## Tc00.1047053506213.80, 60S ribosomal protein L17, putative in Trypanosoma cruzi

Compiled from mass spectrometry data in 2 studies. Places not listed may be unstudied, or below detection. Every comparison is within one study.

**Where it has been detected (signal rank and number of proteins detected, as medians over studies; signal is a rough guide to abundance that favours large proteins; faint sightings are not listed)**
- cultured cells [rank 59 of 1900 (1 study)]
- cultured cells [rank 560 of 2600 (2 studies, 180 to 940)]
- cultured cells (Trypanosoma cruzi with Rattus norvegicus) [rank 1300 of 3100 (1 study)]

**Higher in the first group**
- cell-derived trypomastigotes vs epimastigotes [Trypanosoma cruzi Sylvio X10 cell culture-derived trypomastigotes from infected H9-C2 cardiomyocyte cultures vs Trypanosoma cruzi Sylvio X10 epimastigotes from axenic culture]: 1.7-fold (n=4)

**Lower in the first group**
- metacyclic trypomastigotes vs epimastigotes [Trypanosoma cruzi Sylvio X10 metacyclic trypomastigotes purified from culture vs Trypanosoma cruzi Sylvio X10 epimastigotes from axenic culture]: 3.9-fold (n=4)
- amastigotes vs epimastigotes [Trypanosoma cruzi Sylvio X10 amastigotes purified from infected H9-C2 cardiomyocyte cultures vs Trypanosoma cruzi Sylvio X10 epimastigotes from axenic culture]: 1.7-fold (n=4)